== hadhab, Trifunctional enzyme subunit alpha, mitochondrial, Danio rerio ==

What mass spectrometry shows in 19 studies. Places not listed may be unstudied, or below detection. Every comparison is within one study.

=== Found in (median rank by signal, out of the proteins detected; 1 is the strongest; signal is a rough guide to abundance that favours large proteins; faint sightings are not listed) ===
  ventricle | #44 of 5000 (1 study)
  atrium | #46 of 5300 (1 study)
  sperm | #120 of 4700 (1 study)
  heart | #77 of 1200 (1 study)
  larva | #150 of 3700 (2 studies, 60 to 230)
  liver | #180 of 3000 (2 studies, 140 to 220)
  heart atrium | #110 of 830 (1 study)
  heart ventricle | #95 of 440 (1 study)
  larval trunk | #500 of 5700 (1 study)
  PAC2 cells | #710 of 6400 (1 study)
  gut | #230 of 480 (1 study)
  embryo | #330 of 1000 (2 studies, 210 to 450)
  endothelial cells | #510 of 2000 (1 study)
  eye | #630 of 2700 (1 study)
  gastrointestinal tract | #660 of 1700 (1 study)
  tectum and habenula | #460 of 720 (1 study)

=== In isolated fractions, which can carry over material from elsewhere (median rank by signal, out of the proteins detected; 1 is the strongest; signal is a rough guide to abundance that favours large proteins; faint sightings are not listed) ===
  skeletal muscle, mitochondria | #39 of 1100 (1 study)
  heart ventricle, half-decellularized extracellular matrix | #82 of 370 (1 study)
  heart ventricle, decellularized extracellular matrix | #87 of 360 (1 study)